**Blood plasma proteome of uninfected C57BL/6 mice (rows 1–239 of 958)**

Plasma was prepared from small volumes of tail blood from uninfected C57BL/6 (Black) mice, serving as controls for a haptoglobin-knockout line and as a baseline before trypanosome infection.

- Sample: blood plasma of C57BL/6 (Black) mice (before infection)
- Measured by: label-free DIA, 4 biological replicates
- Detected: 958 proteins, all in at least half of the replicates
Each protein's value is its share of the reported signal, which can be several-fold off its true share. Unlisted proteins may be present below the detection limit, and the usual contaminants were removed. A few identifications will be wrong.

- Albumin (Alb) [P07724]: 520000 ppm
- Apolipoprotein A-I (Apoa1) [Q00623]: 57000 ppm
- Pregnancy zone protein (Pzp) [Q61838]: 48000 ppm
- Alpha-1-antitrypsin 1-1 (Serpina1a) [P07758]: 43000 ppm
- Serotransferrin (Tf) [Q921I1]: 40000 ppm
- Beta-globin (Hbb-bs) [A8DUK4]: 28000 ppm
- Hemoglobin subunit alpha (Hba) [P01942]: 25000 ppm
- Complement C3 (C3) [P01027]: 16000 ppm
- Serine protease inhibitor A3K (Serpina3k) [P07759]: 15000 ppm
- Fibrinogen gamma chain (Fgg) [Q8VCM7]: 14000 ppm
- Alpha-1-antitrypsin 1-4 (Serpina1d) [Q00897]: 14000 ppm
- Carboxylesterase 1C (Ces1c) [P23953]: 12000 ppm
- Hemopexin (Hpx) [Q91X72]: 12000 ppm
- Alpha-1-antitrypsin 1-2 (Serpina1b) [P22599]: 11000 ppm
- Fibrinogen alpha chain (Fga) [E9PV24]: 9100 ppm
- Murinoglobulin-1 (Mug1) [P28665]: 8500 ppm
- Transthyretin (Ttr) [P07309]: 8200 ppm
- Fibrinogen beta chain (Fgb) [Q8K0E8]: 6900 ppm
- Antithrombin-III (Serpinc1) [P32261]: 5700 ppm
- Alpha-2-macroglobulin-P (A2m) [Q6GQT1]: 4900 ppm
- HMW kininogen-II (Kng2) [Q6S9I3]: 4600 ppm
- Beta-2-glycoprotein 1 (Apoh) [Q01339]: 4600 ppm
- Kininogen-1 (Kng1) [O08677]: 4500 ppm
- Plasminogen (Plg) [P20918]: 4000 ppm
- Vitamin D-binding protein (Gc) [P21614]: 3700 ppm
- Ig gamma-1 chain C region, membrane-bound form (Ighg1) [P01869]: 2400 ppm
- Gelsolin (Gsn) [P13020]: 2300 ppm
- Apolipoprotein A-II (Apoa2) [P09813]: 2200 ppm
- Ceruloplasmin (Cp) [Q61147]: 2200 ppm
- Histidine-rich glycoprotein (Hrg) [Q9ESB3]: 2200 ppm
- Immunoglobulin heavy constant mu (Ighm) [P01872]: 2100 ppm
- Fetuin-B (Fetub) [Q9QXC1]: 2000 ppm
- Alpha-2-antiplasmin (Serpinf2) [Q61247]: 2000 ppm
- Carboxypeptidase N subunit 2 (Cpn2) [Q9DBB9]: 1900 ppm
- Apolipoprotein E (Apoe) [P08226]: 1900 ppm
- Apolipoprotein A-IV (Apoa4) [P06728]: 1700 ppm
- Fibronectin (Fn1) [P11276]: 1700 ppm
- Immunoglobulin heavy constant gamma 2B (Ighg2b) [P01867]: 1600 ppm
- Inter alpha-trypsin inhibitor, heavy chain 4 (Itih4) [A6X935]: 1600 ppm
- Apolipoprotein C-I (Apoc1) [P34928]: 1500 ppm
- Prothrombin (F2) [P19221]: 1500 ppm
- Complement factor H (Cfh) [P06909]: 1400 ppm
- H-2 class I histocompatibility antigen, Q10 alpha chain (H2-Q10) [P01898]: 1400 ppm
- Inhibitor of carbonic anhydrase (Inhca) [Q9DBD0]: 1300 ppm
- Plasma protease C1 inhibitor (Serping1) [P97290]: 1300 ppm
- Alpha-2-HS-glycoprotein (Ahsg) [P29699]: 970 ppm
- Phosphatidylinositol-glycan-specific phospholipase D (Gpld1) [O70362]: 940 ppm
- Immunoglobulin heavy constant alpha (Igha) [A0A0A6YXW6]: 860 ppm
- Zinc-alpha-2-glycoprotein (Azgp1) [Q64726]: 850 ppm
- Afamin (Afm) [O89020]: 820 ppm
- Corticosteroid-binding globulin (Serpina6) [Q06770]: 820 ppm
- Adiponectin (Adipoq) [Q60994]: 800 ppm
- Inter-alpha-trypsin inhibitor heavy chain H2 (Itih2) [Q61703]: 790 ppm
- Vitronectin (Vtn) [P29788]: 780 ppm
- Ig kappa chain V-II region 26-10 (P01631): 780 ppm
- Epididymal secretory glutathione peroxidase (Gpx5) [P21765]: 760 ppm
- Actin, alpha skeletal muscle (Acta1) [P68134]: 740 ppm
- Glutathione peroxidase 3 (Gpx3) [P46412]: 720 ppm
- Complement factor I (Cfi) [Q61129]: 690 ppm
- Complement C5 (C5) [P06684]: 680 ppm
- Beta-2-microglobulin (B2m) [P01887]: 680 ppm
- Inter-alpha-trypsin inhibitor heavy chain H1 (Itih1) [Q61702]: 650 ppm
- Sulfhydryl oxidase 1 (Qsox1) [Q8BND5]: 600 ppm
- Plasma kallikrein (Klkb1) [P26262]: 590 ppm
- Complement factor B (Cfb) [P04186]: 590 ppm
- Ig gamma-3 chain C region (Ighg3) [P03987]: 580 ppm
- Retinol-binding protein 4 (Rbp4) [Q00724]: 560 ppm
- Apolipoprotein C-III (Apoc3) [P33622]: 560 ppm
- Lumican (Lum) [P51885]: 540 ppm
- Protein AMBP (Ambp) [Q07456]: 540 ppm
- Complement C4-B (C4b) [P01029]: 530 ppm
- Interleukin-1 receptor accessory protein (Il1rap) [Q61730]: 520 ppm
- Clusterin (Clu) [Q06890]: 510 ppm
- Mannose-binding protein C (Mbl2) [P41317]: 490 ppm
- Carboxypeptidase N catalytic chain (Cpn1) [Q9JJN5]: 490 ppm
- Apolipoprotein M (Apom) [Q9Z1R3]: 480 ppm
- Apolipoprotein D (Apod) [P51910]: 480 ppm
- Maltase-glucoamylase (Mgam) [A0A571BF69]: 470 ppm
- Immunoglobulin kappa variable 6-23 (Igkv6-23) [A0A140T8N5]: 440 ppm
- Serine protease inhibitor A3M (Serpina3m) [Q03734]: 440 ppm
- Immunoglobulin heavy variable V1-42 (Ighv1-42) [A0A075B5V6]: 420 ppm
- Complement factor D (Cfd) [P03953]: 400 ppm
- Angiotensinogen (Agt) [P11859]: 400 ppm
- Actin, cytoplasmic 1 (Actb/Actg1) [P60710]: 390 ppm
- Apolipoprotein B-100 (Apob) [E9Q414]: 390 ppm
- Coagulation factor X (F10) [O88947]: 390 ppm
- Ig kappa chain V-V region HP 124E1 (P01647): 380 ppm
- Inter-alpha-trypsin inhibitor heavy chain H3 (Itih3) [Q61704]: 370 ppm
- Leukemia inhibitory factor receptor (Lifr) [P42703]: 370 ppm
- Apolipoprotein C-IV (Apoc4) [Q61268]: 360 ppm
- Carboxypeptidase B2 (Cpb2) [Q9JHH6]: 350 ppm
- Immunoglobulin heavy constant gamma 2C (Ighg2c) [F6TQW2]: 340 ppm
- Coagulation factor XIII B chain (F13b) [Q07968]: 330 ppm
- N-acetylmuramoyl-L-alanine amidase (Pglyrp2) [Q8VCS0]: 320 ppm
- Heparin cofactor 2 (Serpind1) [P49182]: 300 ppm
- Coagulation factor XIII A chain (F13a1) [Q8BH61]: 300 ppm
- Extracellular matrix protein 1 (Ecm1) [Q61508]: 300 ppm
- Complement factor H-related 2 (Cfhr2) [A0A668KLU9]: 290 ppm
- Epidermal growth factor receptor (Egfr) [Q01279]: 290 ppm
- Apolipoprotein C-II (Apoc2) [Q05020]: 290 ppm
- Insulin-like growth factor-binding protein complex acid labile subunit (Igfals) [P70389]: 280 ppm
- Protein Z-dependent protease inhibitor (Serpina10) [Q8R121]: 270 ppm
- Properdin (Cfp) [P11680]: 260 ppm
- Immunoglobulin kappa chain variable 12-41 (Igkv12-41) [P01635]: 250 ppm
- Immunoglobulin kappa variable 6-15 (Igkv6-15) [A0A140T8M5]: 240 ppm
- C4b-binding protein (C4bpa) [P08607]: 240 ppm
- Serine protease inhibitor A3N (Serpina3n) [Q91WP6]: 240 ppm
- Immunoglobulin heavy variable 1-82 (Ighv1-82) [A0A0B4J1J7]: 240 ppm
- Immunoglobulin kappa variable 6-32 (Igkv6-32) [A0A140T8N9]: 230 ppm
- Immunoglobulin heavy variable 1-15 (Ighv1-15) [A0A0A6YXA5]: 230 ppm
- Coagulation factor XII (F12) [Q80YC5]: 230 ppm
- Hepatocyte growth factor activator serine protease (Hgfac) [Q9R098]: 230 ppm
- Immunoglobulin kappa variable 5-39 (Igkv5-39) [A0A075B5M7]: 210 ppm
- Ficolin-1 (Fcn1) [O70165]: 200 ppm
- Peroxiredoxin-2 (Prdx2) [Q61171]: 190 ppm
- Immunoglobulin kappa variable 1-135 (Igkv1-135) [A0A0B4J1H7]: 190 ppm
- Ig alpha chain C region (P01878): 180 ppm
- Immunoglobulin heavy variable 14-2 (Ighv14-2) [A0A075B5R7]: 180 ppm
- Chemokine subfamily B Cys-X-Cys (Ppbp) [Q9EQI5]: 180 ppm
- Phosphatidylcholine-sterol acyltransferase (Lcat) [P16301]: 180 ppm
- Complement C1q subcomponent subunit B (C1qb) [P14106]: 180 ppm
- Mannose-binding protein A (Mbl1) [P39039]: 170 ppm
- Immunoglobulin kappa variable 5-48 (Igkv5-48) [P01642]: 170 ppm
- Complement C1s-1 subcomponent (C1s1) [Q8CG14]: 170 ppm
- Alpha-1B-glycoprotein (A1bg) [Q19LI2]: 160 ppm
- Major urinary protein 10 (Mup10) [A2BIN1]: 160 ppm
- Immunoglobulin kappa constant (Igkc) [P01837]: 160 ppm
- Pigment epithelium-derived factor (Serpinf1) [P97298]: 150 ppm
- Mannan-binding lectin serine protease 2 (Masp2) [Q91WP0]: 140 ppm
- Complement component C7 (C7) [D3YXF5]: 140 ppm
- Mannan-binding lectin serine protease 1 (Masp1) [P98064]: 140 ppm
- Immunoglobulin heavy variable 6-6 (Ighv6-6) [A0A075B5T3]: 130 ppm
- Leucine-rich HEV glycoprotein (Lrg1) [Q91XL1]: 130 ppm
- Immunoglobulin kappa variable 4-58 (Igkv4-58) [A0A075B5M3]: 130 ppm
- Pyruvate kinase PKM (Pkm) [P52480]: 120 ppm
- Phospholipid transfer protein (Pltp) [P55065]: 120 ppm
- Serum amyloid A-4 protein (Saa4) [P31532]: 120 ppm
- Complement factor H-related 4 (Cfhr4) [E9Q8B5]: 120 ppm
- Carbonic anhydrase 2 (Ca2) [P00920]: 120 ppm
- Complement component C9 (C9) [P06683]: 110 ppm
- CD5 antigen-like (Cd5l) [Q9QWK4]: 110 ppm
- Ig kappa chain V-V region MOPC 149 (P01636): 110 ppm
- Immunoglobulin heavy variable 7-1 (Ighv7-1) [A0A075B5S2]: 100 ppm
- Immunoglobulin heavy variable 4-1 (Ighv4-1) [A0A075B5R5]: 98 ppm
- Platelet factor 4 (Pf4) [Q9Z126]: 98 ppm
- Alpha-1-acid glycoprotein 1 (Orm1) [Q60590]: 97 ppm
- Fibulin-1 (Fbln1) [Q08879]: 96 ppm
- Ig heavy chain V region 6.96 (P18528): 94 ppm
- Complement component C8 alpha chain (C8a) [Q8K182]: 92 ppm
- Immunoglobulin kappa variable 12-46 (Igkv12-46) [A0A140T8P6]: 90 ppm
- Peptidase inhibitor 16 (Pi16) [Q9ET66]: 90 ppm
- Immunoglobulin J chain (Jchain) [P01592]: 88 ppm
- Carboxypeptidase Q (Cpq) [Q9WVJ3]: 85 ppm
- Selenoprotein P (Selenop) [P70274]: 82 ppm
- Transcobalamin-2 (Tcn2) [O88968]: 81 ppm
- Ig kappa chain V-III region PC 2880/PC 1229 (P01654): 78 ppm
- EGF-containing fibulin-like extracellular matrix protein 1 (Efemp1) [Q8BPB5]: 77 ppm
- Complement C1r-A subcomponent (C1ra) [Q8CG16]: 76 ppm
- Complement component C8 gamma chain (C8g) [Q8VCG4]: 75 ppm
- Immunoglobulin kappa chain variable 9-124 (Igkv9-124) [A0A075B5K2]: 75 ppm
- Immunoglobulin kappa variable 8-28 (Igkv8-28) [A0A075B5N3]: 75 ppm
- Immunoglobulin kappa chain variable 6-25 (Igkv6-25) [A0A140T8N7]: 75 ppm
- Carboxylic ester hydrolase (Ces1b) [D3Z5G7]: 74 ppm
- Flavin reductase (NADPH) (Blvrb) [Q923D2]: 73 ppm
- C-reactive protein (Crp) [P14847]: 73 ppm
- Complement component C8 beta chain (C8b) [Q8BH35]: 71 ppm
- Serum amyloid P-component (Apcs) [P12246]: 68 ppm
- Ig heavy chain V region AMPC1 (P01803): 67 ppm
- Peptidyl-prolyl cis-trans isomerase A (Ppia) [P17742]: 67 ppm
- Histone H2A type 1-B (H2ac4/H2ac6/H2ac7/…) [C0HKE1]: 65 ppm
- Glutathione peroxidase 1 (Gpx1) [P11352]: 64 ppm
- Immunoglobulin heavy variable 1-47 (Ighv1-47) [A0A075B5V8]: 64 ppm
- Immunoglobulin heavy variable 5-17 (Ighv5-17) [A0A075B5R1]: 61 ppm
- Transferrin receptor protein 1 (Tfrc) [Q62351]: 61 ppm
- Thrombospondin-1 (Thbs1) [P35441]: 60 ppm
- Cholinesterase (Bche) [Q03311]: 59 ppm
- Expressed sequence AI182371 (AI182371) [A2AS37]: 59 ppm
- Immunoglobulin heavy variable V9-2 (Ighv9-2) [A0A0B4J1J4]: 59 ppm
- Cathepsin E (Ctse) [P70269]: 57 ppm
- Hepatocyte growth factor-like protein (Mst1) [P26928]: 56 ppm
- Immunoglobulin heavy variable 5-12 (Ighv5-12) [A0A075B5Q4]: 55 ppm
- Factor VII-activating protease (Habp2) [Q8K0D2]: 53 ppm
- Ras-related protein Rap-1A (Rap1a) [P62835]: 53 ppm
- Immunoglobulin kappa variable 4-63 (Igkv4-63) [A0A075B5M1]: 51 ppm
- Spectrin alpha chain, erythrocytic 1 (Spta1) [P08032]: 51 ppm
- Superoxide dismutase [Cu-Zn] (Sod1) [P08228]: 51 ppm
- L-lactate dehydrogenase A chain (Ldha) [P06151]: 49 ppm
- Alpha-1-acid glycoprotein 2 (Orm2) [P07361]: 49 ppm
- Periostin (Postn) [Q62009]: 49 ppm
- Myosin-9 (Myh9) [Q8VDD5]: 47 ppm
- Biotinidase (Btd) [Q8CIF4]: 47 ppm
- Cathepsin B (Ctsb) [P10605]: 46 ppm
- Serine protease inhibitor A3C (Serpina3c) [P29621]: 46 ppm
- Immunoglobulin kappa chain variable 2-137 (Igkv2-137) [A0A0B4J1H6]: 46 ppm
- Protein S100-A8 (S100a8) [P27005]: 45 ppm
- Immunoglobulin heavy variable 1-62-2 (Ighv1-62-2) [A0A075B680]: 44 ppm
- Secreted phosphoprotein 24 (Spp2) [Q8K1I3]: 43 ppm
- Ig kappa chain V-VI region XRPC 44 (P01675): 43 ppm
- Immunoglobulin kappa variable 6-13 (Igkv6-13) [A0A075B5N7]: 42 ppm
- Tissue factor pathway inhibitor (Tfpi) [O54819]: 42 ppm
- Collagen alpha-1(I) chain (Col1a1) [P11087]: 42 ppm
- Immunoglobulin heavy variable 6-3 (Ighv6-3) [A0A075B5T2]: 42 ppm
- Immunoglobulin kappa variable 17-127 (Igkv17-127) [A0A075B5J9]: 42 ppm
- von Willebrand factor (Vwf) [Q8CIZ8]: 41 ppm
- Macrophage colony-stimulating factor 1 receptor (Csf1r) [P09581]: 41 ppm
- Immunoglobulin heavy variable 10-1 (Ighv10-1) [A0A0B4J1J6]: 40 ppm
- Platelet glycoprotein Ib alpha chain (Gp1ba) [O35930]: 39 ppm
- Myosin light polypeptide 6 (Myl6) [Q60605]: 38 ppm
- Complement C1q subcomponent subunit A (C1qa) [P98086]: 38 ppm
- Coagulation factor V (F5) [O88783]: 38 ppm
- Immunoglobulin kappa chain variable 6-29 (Igkv6-29) [A0A140T8P2]: 37 ppm
- Tubulin alpha-4A chain (Tuba4a) [P68368]: 37 ppm
- Proteasome subunit beta type-2 (Psmb2) [Q9R1P3]: 36 ppm
- Immunoglobulin kappa variable 4-53 (Igkv4-53) [A0A075B677]: 36 ppm
- Peroxiredoxin-6 (Prdx6) [O08709]: 35 ppm
- Serum paraoxonase/arylesterase 1 (Pon1) [P52430]: 35 ppm
- Tetranectin (Clec3b) [P43025]: 34 ppm
- Vinculin (Vcl) [Q64727]: 34 ppm
- Alpha-amylase 1 (Amy1) [P00687]: 34 ppm
- Talin-1 (Tln1) [P26039]: 33 ppm
- Glycosylation-dependent cell adhesion molecule 1 (Glycam1) [Q02596]: 33 ppm
- Ig lambda-1 chain C region (Iglc1) [P01843]: 31 ppm
- Immunoglobulin kappa chain variable 9-120 (Igkv9-120) [P01639]: 31 ppm
- Ig kappa chain V-V region L6 (Igkv14-111) [P01638]: 31 ppm
- Fatty acid-binding protein, adipocyte (Fabp4) [P04117]: 31 ppm
- Vitamin K-dependent protein S (Pros1) [Q08761]: 30 ppm
- Major urinary protein 3 (Mup3) [P04939]: 30 ppm
- Vitamin K-dependent protein C (Proc) [P33587]: 30 ppm
- Immunoglobulin heavy variable 7-3 (Ighv7-3) [A0A075B5R2]: 30 ppm
- Pyruvate kinase PKLR (Pklr) [P53657]: 29 ppm
- Ubiquitin-like protein ISG15 (Isg15) [Q64339]: 29 ppm
- Angiotensin-converting enzyme (Ace) [P09470]: 29 ppm
- Histone H4 (H4c1) [P62806]: 29 ppm
- Glyceraldehyde-3-phosphate dehydrogenase (Gapdh) [P16858]: 28 ppm
- Proteasome subunit alpha type-1 (Psma1) [Q9R1P4]: 27 ppm
- Ig kappa chain V-III region PC 4050 (P01663): 27 ppm
- Immunoglobulin heavy variable 5-9-1 (Ighv5-9-1) [A0A075B5Q6]: 27 ppm
- Lipopolysaccharide-binding protein (Lbp) [Q61805]: 27 ppm
- Tropomyosin alpha-4 chain (Tpm4) [Q6IRU2]: 26 ppm

Albumin dominates, followed by apolipoprotein A-I, pregnancy zone protein, alpha-1-antitrypsin isoforms, transferrin, complement C3 and fibrinogen chains, as is usual for mouse plasma. Haemoglobin chains rank high, which likely reflects some red cell lysis during tail-blood collection.